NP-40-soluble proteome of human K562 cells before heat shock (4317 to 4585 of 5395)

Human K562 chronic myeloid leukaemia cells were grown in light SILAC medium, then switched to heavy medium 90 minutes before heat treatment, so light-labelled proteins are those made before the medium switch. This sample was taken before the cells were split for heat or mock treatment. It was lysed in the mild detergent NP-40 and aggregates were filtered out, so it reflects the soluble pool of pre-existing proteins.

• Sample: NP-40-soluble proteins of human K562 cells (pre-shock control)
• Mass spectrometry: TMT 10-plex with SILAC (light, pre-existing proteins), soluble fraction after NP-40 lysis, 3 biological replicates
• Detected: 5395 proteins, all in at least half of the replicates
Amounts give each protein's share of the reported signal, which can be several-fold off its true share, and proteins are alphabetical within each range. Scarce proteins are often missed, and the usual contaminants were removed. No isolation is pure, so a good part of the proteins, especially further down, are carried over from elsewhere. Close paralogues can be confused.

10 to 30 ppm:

| Gene | Protein | Usual location |
| --- | --- | --- |
| A0A087WUP2 | Variable charge X-linked protein 3 |  |
| A0A087WYP2 | Selenoprotein H |  |
| ACTR6 | Actin-related protein 6 |  |
| ADISSP | Adipose-secreted signaling protein | secreted |
| AFF1 | AF4/FMR2 family member 1 |  |
| AGO3 | Protein argonaute-3 | cytoplasm and p-body |
| ALAD | Delta-aminolevulinic acid dehydratase | cytoplasm and cytosol |
| ALDH1L2 | Mitochondrial 10-formyltetrahydrofolate dehydrogenase |  |
| ALG2 | Alpha-1,3/1,6-mannosyltransferase ALG2 | endoplasmic reticulum |
| ALKBH1 | Nucleic acid dioxygenase ALKBH1 | nucleus and mitochondrion |
| ANKRD54 | Ankyrin repeat domain-containing protein 54 |  |
| AP5S1 | AP-5 complex subunit sigma-1 | cytoplasm and cytosol |
| B3GAT3 | Beta-1,3-glucuronyltransferase 3 (Glucuronosyltransferase I), isoform CRA_a |  |
| BAK1 | Bcl-2 homologous antagonist/killer |  |
| BCKDHB | 2-oxoisovalerate dehydrogenase subunit beta, mitochondrial | mitochondrion |
| BUD13 | BUD13 homolog | nucleus |
| C12ORF43 | Chromosome 12 open reading frame 43, isoform CRA_a |  |
| C16ORF13 | UPF0585 protein C16orf13 |  |
| CAMKK1 | Calcium/calmodulin-dependent protein kinase kinase 1 |  |
| CARS2 | Probable cysteine--tRNA ligase, mitochondrial | mitochondrion |
| CASKIN2 | Caskin-2 | cytoplasm |
| CASP9 | Caspase-9 |  |
| CCDC115 | Coiled-coil domain-containing protein 115 |  |
| CCDC58 | Coiled-coil domain-containing protein 58 |  |
| CCNL1 | Cyclin-L1 | nucleus and nucleoplasm |
| CD55 | Complement decay-accelerating factor |  |
| CEBPZ | CCAAT/enhancer-binding protein zeta |  |
| CEP97 | Centrosomal protein of 97 kDa |  |
| CERS5 | Ceramide synthase 5 | endoplasmic reticulum |
| CHD8 | Chromodomain-helicase-DNA-binding protein 8 | nucleus |
| CHTF18 | Chromosome transmission fidelity protein 18 homolog |  |
| CKMT1A | Creatine kinase U-type, mitochondrial | mitochondrion |
| CKS1B | Cyclin-dependent kinases regulatory subunit 1 |  |
| CLDND1 | Claudin domain-containing protein 1 |  |
| CMPK2 | UMP-CMP kinase 2, mitochondrial | mitochondrion |
| COL2A1 | Collagen alpha-1(II) chain | secreted and extracellular space |
| COMMD5 | COMM domain-containing protein 5 | cytoplasm and nucleus |
| COPS7B | COP9 signalosome complex subunit 7b |  |
| COQ7 | 5-demethoxyubiquinone hydroxylase, mitochondrial |  |
| COQ9 | Ubiquinone biosynthesis protein COQ9, mitochondrial |  |
| CRBN | Protein cereblon |  |
| CREBBP | CREB-binding protein | cytoplasm and nucleus |
| CSNK1G2 | Casein kinase I isoform gamma-2 |  |
| CTSH | Pro-cathepsin H |  |
| CUTA | Protein CutA |  |
| CWC25 | Pre-mRNA-splicing factor CWC25 homolog | nucleus |
| CXXC1 | CXXC-type zinc finger protein 1 | nucleus |
| CYB561A3 | Cytochrome b ascorbate-dependent protein 3 |  |
| CYB5A | Cytochrome b5 | endoplasmic reticulum and microsome membrane |
| DCAF11 | DDB1- and CUL4-associated factor 11 |  |
| DCAF12 | DDB1- and CUL4-associated factor 12 | cytoplasm and cytoskeleton |
| DCAKD | Dephospho-CoA kinase domain-containing protein |  |
| DCP1A | mRNA-decapping enzyme 1A | cytoplasm and p-body |
| DHRS13 | Dehydrogenase/reductase SDR family member 13 | secreted |
| DHX40 | Probable ATP-dependent RNA helicase DHX40 |  |
| DIS3L | DIS3-like exonuclease 1 | cytoplasm |
| DIS3L2 | DIS3-like exonuclease 2 | cytoplasm and p-body |
| DLGAP4 | Discs, large (Drosophila) homolog-associated protein 4, isoform CRA_b |  |
| DMTN | Dematin | cytoplasm and cytosol |
| DNAAF2 | Protein kintoun | cytoplasm and dynein axonemal particle |
| DNAJC17 | DnaJ homolog subfamily C member 17 | cytoplasm and nucleus |
| DSCR3 | Down syndrome critical region protein 3 |  |
| DVL2 | Segment polarity protein dishevelled homolog DVL-2 |  |
| DYM | Dymeclin | cytoplasm and Golgi |
| DYRK1A | Dual specificity tyrosine-phosphorylation-regulated kinase 1A | nucleus |
| EIF2AK1 | Eukaryotic translation initiation factor 2-alpha kinase 1 |  |
| ELMO1 | Engulfment and cell motility protein 1 | cytoplasm and cell membrane |
| ENOSF1 | Mitochondrial enolase superfamily member 1 | mitochondrion |
| FBXO11 | F-box only protein 11 |  |
| FBXW11 | F-box/WD repeat-containing protein 11 | cytoplasm and nucleus |
| FIGNL1 | Fidgetin-like protein 1 | nucleus and cytoplasm |
| FIRRM | FIGNL1-interacting regulator of recombination and mitosis | chromosome and centromere |
| FKRP | Ribitol 5-phosphate transferase FKRP | Golgi and secreted |
| FLCN | Folliculin | lysosome and cytoplasm |
| FNBP1L | Formin-binding protein 1-like | cytoplasm and cytoskeleton |
| FYTTD1 | UAP56-interacting factor | nucleus and nucleoplasm |
| GALNT12 | Polypeptide N-acetylgalactosaminyltransferase 12 | Golgi |
| GCFC2 | Intron Large complex component GCFC2 | nucleus and nucleoplasm |
| GID8 | Glucose-induced degradation protein 8 homolog | cytoplasm and nucleus |
| GLIPR2 | Golgi-associated plant pathogenesis-related protein 1 |  |
| GMEB1 | Glucocorticoid modulatory element-binding protein 1 | nucleus and cytoplasm |
| GMNN | Geminin |  |
| GMPPB | Mannose-1-phosphate guanylyltransferase catalytic subunit beta | cytoplasm |
| GPR107 | G protein-coupled receptor 107, isoform CRA_c |  |
| GSK3B | Glycogen synthase kinase-3 beta | cytoplasm and nucleus |
| GTF2H3 | General transcription factor IIH subunit 3 |  |
| GTF3C2 | General transcription factor 3C polypeptide 2 |  |
| GUF1 | Translation factor GUF1, mitochondrial | mitochondrion |
| GULP1 | PTB domain-containing engulfment adapter protein 1 | cytoplasm |
| HAUS1 | HAUS augmin-like complex subunit 1 | cytoplasm and cytoskeleton |
| HAUS2 | HAUS augmin-like complex subunit 2 | cytoplasm and cytoskeleton |
| HMGCR | 3-hydroxy-3-methylglutaryl-coenzyme A reductase | endoplasmic reticulum and peroxisome |
| HOXB4 | Homeobox protein Hox-B4 | nucleus |
| HS1BP3 | HCLS1-binding protein 3 |  |
| HTT | Huntingtin | cytoplasm and nucleus |
| HUS1 | Checkpoint protein HUS1 | nucleus and cytoplasm |
| IKZF4 | Zinc finger protein Eos |  |
| INPP4A | Inositol polyphosphate-4-phosphatase type I A | early endosome membrane and recycling endosome membrane |
| INTS10 | Integrator complex subunit 10 | nucleus |
| ISCA2 | Iron-sulfur cluster assembly 2 homolog, mitochondrial | mitochondrion |
| JAGN1 | Protein jagunal homolog 1 |  |
| KAT8 | Histone acetyltransferase KAT8 | nucleus and chromosome |
| KCTD3 | BTB/POZ domain-containing protein KCTD3 | cell membrane |
| KIAA0319L | Dyslexia-associated protein KIAA0319-like protein |  |
| KIF13B | Kinesin-like protein KIF13B | cytoplasm and cytoskeleton |
| KIF20A | Kinesin-like protein KIF20A | Golgi and cytoplasm |
| KIF20B | Kinesin-like protein KIF20B | nucleus and cytoplasm |
| KIF3A | Kinesin-like protein |  |
| KMT2A | Histone-lysine N-methyltransferase 2A | nucleus |
| KYAT1 | Cysteine conjugate-beta lyase cytoplasmic (Glutamine transaminase K, kyneurenine aminotransferase), isoform CRA_b |  |
| LAMP2 | Lysosome-associated membrane glycoprotein 2 | lysosome and endosome membrane |
| LAMTOR2 | Ragulator complex protein LAMTOR2 | late endosome membrane and lysosome |
| LDLRAP1 | Low density lipoprotein receptor adapter protein 1 | cytoplasm |
| LIN54 | Protein lin-54 homolog | nucleus |
| LPGAT1 | Acyl-CoA:lysophosphatidylglycerol acyltransferase 1 | endoplasmic reticulum |
| LSM1 | U6 snRNA-associated Sm-like protein LSm1 | cytoplasm and p-body |
| MAGEC2 | Melanoma-associated antigen C2 | cytoplasm and nucleus |
| MANF | Mesencephalic astrocyte-derived neurotrophic factor |  |
| MAPKAPK5 | MAP kinase-activated protein kinase 5 | cytoplasm and nucleus |
| MARS2 | Methionine--tRNA ligase, mitochondrial | mitochondrion |
| MCRS1 | Microspherule protein 1 |  |
| MED13L | Mediator of RNA polymerase II transcription subunit 13-like |  |
| MEN1 | Menin |  |
| MFN1 | Mitofusin-1 | mitochondrion and cytoplasm |
| MGST1 | Microsomal glutathione S-transferase 1 | endoplasmic reticulum and mitochondrion |
| MICAL1 | [F-actin]-monooxygenase MICAL1 | cytoplasm and cytoskeleton |
| MINK1 | Misshapen-like kinase 1 | cytoplasm and postsynaptic density |
| MIS18A | Protein Mis18-alpha | nucleus and chromosome |
| MITD1 | MIT domain-containing protein 1 |  |
| MPI | Mannose-6-phosphate isomerase |  |
| MRPL4 | 39S ribosomal protein L4, mitochondrial |  |
| MRPS11 | 28S ribosomal protein S11, mitochondrial |  |
| MRPS18B | Small ribosomal subunit protein mS40 | mitochondrion |
| MSRA | Mitochondrial peptide methionine sulfoxide reductase |  |
| MSTO1 | Protein misato homolog 1 | mitochondrion and cytoplasm |
| MTMR1 | Myotubularin-related protein 1 |  |
| MTMR14 | Myotubularin-related protein 14 |  |
| MTMR9 | Myotubularin-related protein 9 | cytoplasm and cell projection |
| MTSS1L | MTSS1-like protein |  |
| MYH13 | Myosin-13 | cytoplasm and myofibril |
| MYSM1 | Deubiquitinase MYSM1 | nucleus and cytoplasm |
| NADSYN1 | Glutamine-dependent NAD(+) synthetase |  |
| NAF1 | H/ACA ribonucleoprotein complex non-core subunit NAF1 | cytoplasm and nucleus |
| NAGA | Alpha-N-acetylgalactosaminidase | lysosome |
| NAT14 | N-acetyltransferase 14 |  |
| NCR3LG1 | Natural cytotoxicity triggering receptor 3 ligand 1 | cell membrane |
| NDUFAF1 | Complex I intermediate-associated protein 30, mitochondrial | mitochondrion |
| NDUFAF6 | NADH dehydrogenase (ubiquinone) complex I, assembly factor 6 |  |
| NDUFB6 | NADH dehydrogenase [ubiquinone] 1 beta subcomplex subunit 6 |  |
| NECAP1 | Adaptin ear-binding coat-associated protein 1 | cytoplasmic vesicle and clathrin-coated vesicle membrane |
| NFATC3 | Nuclear factor of-activated T-cells, cytoplasmic 3 |  |
| NFYB | Nuclear transcription factor Y subunit beta |  |
| NHSL3 | NHS-like protein 3 |  |
| NIFK | MKI67 FHA domain-interacting nucleolar phosphoprotein | nucleus and nucleolus |
| NOP16 | Nucleolar protein 16 | nucleus and nucleolus |
| NSMAF | Protein FAN |  |
| NUBP2 | Cytosolic Fe-S cluster assembly factor NUBP2 | nucleus and cytoplasm |
| NXT2 | NTF2-related export protein 2 | nucleus and cytoplasm |
| OS9 | Protein OS-9 |  |
| OSBP2 | Oxysterol-binding protein |  |
| OTUD5 | OTU domain-containing protein 5 | nucleus |
| OXR1 | Oxidation resistance protein 1 | mitochondrion |
| PBXIP1 | Pre-B-cell leukemia transcription factor-interacting protein 1 | cytoplasm and cytoskeleton |
| PCGF1 | Polycomb group RING finger protein 1 |  |
| PCGF6 | Polycomb group RING finger protein 6 | nucleus |
| PDCD11 | Protein RRP5 homolog | nucleus and nucleolus |
| PDE4DIP | Myomegalin |  |
| PDLIM4 | PDZ and LIM domain protein 4 | cytoplasm and cytoskeleton |
| PHF10 | PHD finger protein 10 | nucleus |
| PIR | Pirin | nucleus and cytoplasm |
| PISD | Phosphatidylserine decarboxylase proenzyme, mitochondrial |  |
| PLSCR1 | Phospholipid scramblase 1 |  |
| PNKD | Probable thioesterase PNKD | cell membrane and mitochondrion |
| POLG | DNA polymerase subunit gamma-1 | mitochondrion |
| PON2 | Paraoxonase 2, isoform CRA_a |  |
| PRDM2 | PR domain zinc finger protein 2 | nucleus |
| PRKD2 | Serine/threonine-protein kinase D2 | cytoplasm and cell membrane |
| PRMT9 | Protein arginine N-methyltransferase 9 | cytoplasm |
| PRSS21 | Testisin |  |
| PRTFDC1 | Phosphoribosyltransferase domain-containing protein 1 |  |
| PTDSS2 | Phosphatidylserine synthase 2 | endoplasmic reticulum |
| PTMS | Parathymosin |  |
| PTPN9 | Tyrosine-protein phosphatase non-receptor type 9 |  |
| PUDP | Pseudouridine-5'-phosphatase |  |
| RAB5B | Ras-related protein Rab-5B | cell membrane and early endosome membrane |
| RAF1 | RAF proto-oncogene serine/threonine-protein kinase |  |
| RAP1A | Ras-related protein Rap-1A | cell membrane and cytoplasm |
| RDH10 | Retinol dehydrogenase 10 | microsome membrane and endoplasmic reticulum |
| RFK | Riboflavin kinase | cytoplasm |
| RGPD3 | RanBP2-like and GRIP domain-containing protein 3 |  |
| RIDA | 2-iminobutanoate/2-iminopropanoate deaminase | cytoplasm and nucleus |
| RNF25 | E3 ubiquitin-protein ligase RNF25 | cytoplasm |
| RPAP2 | Putative RNA polymerase II subunit B1 CTD phosphatase RPAP2 | cytoplasm and nucleus |
| RPS6KC1 | Ribosomal protein S6 kinase delta-1 |  |
| RPUSD3 | Mitochondrial mRNA pseudouridine synthase RPUSD3 | mitochondrion |
| RRP15 | RRP15-like protein |  |
| RSPRY1 | RING finger and SPRY domain-containing protein 1 | secreted |
| SBF1 | Myotubularin-related protein 5 | cytoplasm and perinuclear region |
| SCLY | Selenocysteine lyase |  |
| SENP3 | Protein SENP3-EIF4A1 |  |
| SERINC1 | Serine incorporator 1 | endoplasmic reticulum |
| SGO2 | Shugoshin 2 | nucleus and chromosome |
| SHC1 | SHC-transforming protein 1 | cytoplasm and cell junction |
| SIGMAR1 | Sigma non-opioid intracellular receptor 1 | nucleus and cytoplasmic vesicle |
| SIRT3 | NAD-dependent protein deacetylase sirtuin-3, mitochondrial |  |
| SLC12A6 | Solute carrier family 12 member 6 |  |
| SLC25A17 | Peroxisomal membrane protein PMP34 |  |
| SLC43A1 | Large neutral amino acids transporter small subunit 3 | cell membrane and apical cell membrane |
| SMG6 | Telomerase-binding protein EST1A | nucleus and nucleolus |
| SMYD3 | Histone-lysine N-methyltransferase SMYD3 | cytoplasm and nucleus |
| SRBD1 | S1 RNA-binding domain-containing protein 1 |  |
| SRP19 | Signal recognition particle 19 kDa protein |  |
| SSU72 | RNA polymerase II subunit A C-terminal domain phosphatase SSU72 | nucleus and cytoplasm |
| STARD3 | StAR-related lipid transfer protein 3 | late endosome membrane |
| STARD7 | StAR-related lipid transfer protein 7, mitochondrial | mitochondrion |
| STAT6 | Signal transducer and activator of transcription 6 | cytoplasm and nucleus |
| STK25 | Serine/threonine-protein kinase 25 | cytoplasm and Golgi |
| STK3 | Serine/threonine-protein kinase 3 | cytoplasm and nucleus |
| STX17 | Syntaxin-17 |  |
| SURF6 | Surfeit locus protein 6 | nucleus and nucleoplasm |
| SYNJ2 | Synaptojanin-2 | cytoplasm and cell membrane |
| TAF12 | Transcription initiation factor TFIID subunit 12 | nucleus |
| TAF4 | Transcription initiation factor TFIID subunit 4 | nucleus |
| TBL1X | F-box-like/WD repeat-containing protein TBL1X | nucleus |
| TCF3 | Transcription factor E2-alpha | nucleus |
| TDP1 | Tyrosyl-DNA phosphodiesterase 1 |  |
| TESC | Calcineurin B homologous protein 3 | nucleus and cytoplasm |
| TGFBRAP1 | Transforming growth factor-beta receptor-associated protein 1 | cytoplasm and early endosome |
| THEMIS2 | Protein THEMIS2 | nucleus and cytoplasm |
| TMEM106B | Transmembrane protein 106B |  |
| TMEM164 | Transmembrane protein 164 | membrane |
| TMEM230 | Transmembrane protein 230 | membrane and Golgi |
| TMEM259 | Membralin | endoplasmic reticulum |
| TNFAIP2 | Tumor necrosis factor alpha-induced protein 2 |  |
| TRAPPC14 | Trafficking protein particle complex subunit 14 | cytoplasm and cytoskeleton |
| TRAPPC2L | Trafficking protein particle complex subunit 2-like protein |  |
| TRIM32 | E3 ubiquitin-protein ligase TRIM32 | cytoplasm and mitochondrion |
| TRIM38 | E3 ubiquitin-protein ligase TRIM38 | cytoplasm |
| TRIM5 | Tripartite motif-containing protein 5 |  |
| TTC21B | Tetratricopeptide repeat protein 21B | cytoplasm and cytoskeleton |
| TTC3 | E3 ubiquitin-protein ligase TTC3 | nucleus and cytoplasm |
| TTC5 | Tetratricopeptide repeat protein 5 | nucleus and cytoplasm |
| TTC7B | Tetratricopeptide repeat protein 7B | cytoplasm and cytosol |
| TUT7 | Terminal uridylyltransferase 7 | cytoplasm |
| UBE2J1 | Ubiquitin-conjugating enzyme E2 J1 | endoplasmic reticulum |
| UBN1 | Ubinuclein-1 | nucleus and nucleoplasm |
| UBR1 | E3 ubiquitin-protein ligase UBR1 | cytoplasm and cytosol |
| UFSP2 | Ufm1-specific protease 2 |  |
| UQCC2 | Ubiquinol-cytochrome-c reductase complex assembly factor 2 |  |
| USF1 | Upstream stimulatory factor 1 |  |
| USP28 | Ubiquitin carboxyl-terminal hydrolase 28 | nucleus and nucleoplasm |
| UTP3 | Something about silencing protein 10 | nucleus and nucleolus |
| VAMP3 | Vesicle-associated membrane protein 3 | early endosome membrane and recycling endosome membrane |
| VKORC1 | Vitamin K epoxide reductase complex subunit 1 | endoplasmic reticulum |
| WDR7 | WD repeat-containing protein 7 |  |
| XIAP | E3 ubiquitin-protein ligase XIAP | cytoplasm and nucleus |
| YIF1B | Protein YIF1B | endoplasmic reticulum and Golgi |
| YIPF4 | Protein YIPF4 |  |
| ZBTB21 | Zinc finger and BTB domain-containing protein 21 | nucleus |
| ZBTB7B | Zinc finger and BTB domain-containing protein 7B | nucleus |
| ZFAND1 | AN1-type zinc finger protein 1 |  |
| ZFAND6 | AN1-type zinc finger protein 6 | cytoplasm |
| ZFYVE19 | Abscission/NoCut checkpoint regulator |  |
| ZMYM1 | Zinc finger MYM-type protein 1 | nucleus |
| ZNF106 | Zinc finger protein 106 |  |
| ZNF239 | Zinc finger protein 239 | nucleus |
| ZNF384 | Zinc finger protein 384 | nucleus |
| ZNF574 | HCG1643764, isoform CRA_b |  |
| ZWINT | Outer kinetochore KNL1 complex subunit ZWINT | nucleus and chromosome |